# At1g77060 Carboxyvinyl-carboxyphosphonate phosphorylmutase, chloroplastic in Arabidopsis thaliana

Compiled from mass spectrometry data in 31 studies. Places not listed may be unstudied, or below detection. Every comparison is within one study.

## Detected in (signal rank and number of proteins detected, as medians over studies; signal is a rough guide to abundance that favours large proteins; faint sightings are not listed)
leaf [no. 1000 of 3000 (7 studies, 430 to 1900)]
seedling [no. 1600 of 5000 (12 studies, middle half 1300 to 1800)]
shoot [no. 1500 of 4100 (4 studies, 560 to 2000)]
seed [no. 2600 of 7800 (1 study)]
rosette [no. 1900 of 3800 (3 studies, 1300 to 2300)]
whole plant [no. 2500 of 4600 (5 studies, 2200 to 3300)]

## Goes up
Cvi-0 vs Col-0, imbibed seeds, polysomal fraction, in seeds of Arabidopsis thaliana accession Cvi-0 vs seeds of Arabidopsis thaliana accession Col-0: 3.6× (n=3)
24 h white light vs 0 h (etiolated), in whole seedlings of Arabidopsis thaliana Col-0 grown 3 days in the dark: 1.7× (n=3)
48 h white light vs 0 h (etiolated), in whole seedlings of Arabidopsis thaliana Col-0 grown 3 days in the dark: 2× (n=3)
72 h white light vs 0 h (etiolated), in whole seedlings of Arabidopsis thaliana Col-0 grown 3 days in the dark: 2× (n=3)
96 h white light vs 0 h (etiolated), in whole seedlings of Arabidopsis thaliana Col-0 grown 3 days in the dark: 1.7× (n=3)
carbon starvation vs control with carbon, in Arabidopsis thaliana Col-0 plants: 1.8× (n=4)
carbon starvation vs control with carbon, in atg8 nine-gene mutant, in Arabidopsis thaliana plants: 1.9× (n=4)

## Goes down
gun1-101 clpc1 double mutant (20 days) vs wild type (11 days), in seedlings of Arabidopsis thaliana Col-0: 1.9× (n=3)
proUBQ10::sfGFP-MfnG (OMY-producing) vs wild type, in shoots of 14-day-old Arabidopsis thaliana seedlings grown on MS Gelzan plates: 1.5× (n=3)